# SLIT and NTRK-like protein 6 (Slitrk6), Mus musculus

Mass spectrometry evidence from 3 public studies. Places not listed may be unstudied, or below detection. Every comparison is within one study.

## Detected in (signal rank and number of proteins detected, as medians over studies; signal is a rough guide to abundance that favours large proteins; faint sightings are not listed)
MIN6 cells: #2000 of 8300 (1 study)

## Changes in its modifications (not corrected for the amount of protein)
T587 O-GalNAc glycosylation (Q8C110): Galnt3 knockout vs wild type — submandibular gland of six-month-old male mice — 1.7x higher (n=2)
Y819 phosphotyrosine (Q8C110): Fgfr2 lacking exon 18 vs full-length Fgfr2 — mouse NMuMG mammary epithelial cells stably expressing the indicated construct — quantified only in Fgfr2-dE18 (n=3)